## Candida albicans PFK2 – ATP-dependent 6-phosphofructokinase

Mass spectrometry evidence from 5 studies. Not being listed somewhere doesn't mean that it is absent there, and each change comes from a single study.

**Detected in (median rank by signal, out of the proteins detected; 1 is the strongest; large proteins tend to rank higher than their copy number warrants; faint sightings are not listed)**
- cultured cells; no. 170 of 3600 (3 studies, 58 to 230)
- bone marrow-derived macrophages (Mus musculus with Candida albicans); no. 770 of 9300 (1 study)

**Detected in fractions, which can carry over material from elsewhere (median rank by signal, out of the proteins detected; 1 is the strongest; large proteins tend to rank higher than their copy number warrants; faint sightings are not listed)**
- cultured cells, mitochondria; no. 370 of 2000 (1 study)

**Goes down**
- Candida albicans SC5314 cells; Spider medium vs YNB minimal medium: 2.4× (n=4)